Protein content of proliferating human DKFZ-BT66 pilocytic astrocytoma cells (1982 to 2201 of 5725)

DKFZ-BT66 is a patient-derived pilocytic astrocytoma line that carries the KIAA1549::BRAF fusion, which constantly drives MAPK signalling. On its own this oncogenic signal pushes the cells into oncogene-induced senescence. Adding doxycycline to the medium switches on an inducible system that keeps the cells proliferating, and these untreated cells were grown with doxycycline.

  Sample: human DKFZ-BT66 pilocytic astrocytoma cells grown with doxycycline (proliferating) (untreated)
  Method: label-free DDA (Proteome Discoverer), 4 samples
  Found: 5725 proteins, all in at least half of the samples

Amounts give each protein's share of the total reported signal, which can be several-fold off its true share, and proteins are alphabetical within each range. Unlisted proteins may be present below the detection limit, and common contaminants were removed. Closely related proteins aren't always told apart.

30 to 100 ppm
  ABCC1
  ABCF2
  ABI1
  ACOT13
  ACP2
  ADSL
  AGTPBP1
  AHCTF1
  AHCYL1
  ALDH1B1
  ANK3
  ANKRD17
  ARFIP1
  ARL1
  ARSA
  ARSB
  ATG7
  BCCIP
  BCS1L
  BLVRA
  BOP1
  BSN
  CARM1
  CCT6B
  CD151
  CD2BP2
  CDKN1B
  CHP1
  CIB1
  CLASP1
  CLTB
  COPS3
  COPS6
  COPS8
  COX17
  CTNNBL1
  CYP1B1
  DCPS
  DCTN3
  DDX18
  DENND4C
  DNAJC11
  DNAJC8
  DNAJC9
  EIF1AY
  EIF2B4
  ELOB
  EML1
  EMSY
  EPS15L1
  ERGIC3
  EXOC1
  EXOSC7
  FAHD1
  FAM136A
  FAM50A
  FAT1
  FOXK1
  FSTL1
  FUT11
  GATAD2A
  GNG2
  GOLM1
  GON7
  GOPC
  GPX4
  HMGB3
  IGFBP5
  IMPA1
  IRF2BP2
  ITCH
  ITGA6
  KDM1A
  KIF13B
  LARS2
  LEMD3
  LOXL2
  LSM3
  LSM7
  LZTS3
  MACROH2A2
  MAD1L1
  MAP7D1
  MBNL1
  MCC
  MINPP1
  MMAB
  MRI1
  MRPL13
  MRPL24
  MRPS26
  MRPS31
  MRPS7
  MTCL2
  MTHFD2
  NAT14
  NAXD
  NCBP3
  NDRG3
  NDUFA11
  NDUFAF3
  NDUFB4
  NEDD1
  NENF
  NFKB1
  NHERF1
  NIBAN1
  NIT2
  NRDC
  NT5DC1
  NUDCD3
  NUFIP2
  NUP37
  NUP43
  OGA
  OXSR1
  P3H4
  PAFAH1B3
  PARVA
  PCM1
  PCNP
  PEF1
  PGM2
  PHPT1
  PIP4K2A
  PITPNA
  PLGRKT
  POLD1
  PPID
  PPP1R8
  PPP2R5D
  PRC1
  PRKAG1
  PRPF31
  PTK2
  PTPN12
  RAB27A
  RAB3GAP1
  RABAC1
  RBM15
  RFC3
  RFC5
  RFTN1
  RHOC
  RHOG
  RHOT2
  RIPK1
  RMDN1
  RNF40
  RNMT
  RPL36AL
  RPRD1A
  RPS6KA3
  RRM2
  RTCA
  SAR1B
  SCAF1
  SCAMP1
  SCAMP4
  SCYL1
  SDCBP
  SDF4
  SEH1L
  SEMA3C
  SEPHS1
  SHC1
  SHFL
  SIPA1L3
  SLC12A4
  SLC16A1
  SLC25A20
  SLC25A4
  SLC35B2
  SLC39A7
  SLC4A7
  SLFN5
  SLTM
  SNAP23
  SNRNP40
  SNW1
  SORD
  SP100
  SPCS1
  SPNS1
  SRSF5
  STXBP3
  SUGP2
  SYMPK
  SYNPO
  SYPL1
  TBC1D15
  TBC1D24
  TBRG4
  TCEAL3
  TFAM
  THOC2
  TIA1
  TIMM22
  TIMM50
  TJP2
  TLE3
  TMEM132A
  TMEM263
  TMEM87A
  TOR1AIP2
  TP53BP2
  TRAPPC4
  TSN
  TUBGCP3
  UBXN7
  UCHL5
  UROD
  VKORC1
  VPS4B
  VWA8
  WDR12
  WDR5
  WNK1
  YTHDF2
  ZNF687